Dmel\CG14708 – IP07109p in Drosophila melanogaster

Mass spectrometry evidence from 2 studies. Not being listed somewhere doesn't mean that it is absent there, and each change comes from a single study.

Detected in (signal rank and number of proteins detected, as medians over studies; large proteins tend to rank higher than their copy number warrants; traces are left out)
testis; #1500 of 5700 (1 study)

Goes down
salm knockdown vs wild type [indirect flight muscles of adult Drosophila melanogaster]: 24× (n=2)

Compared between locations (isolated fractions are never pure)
jump muscle vs flight muscle [Drosophila melanogaster]: 16× lower (n=2)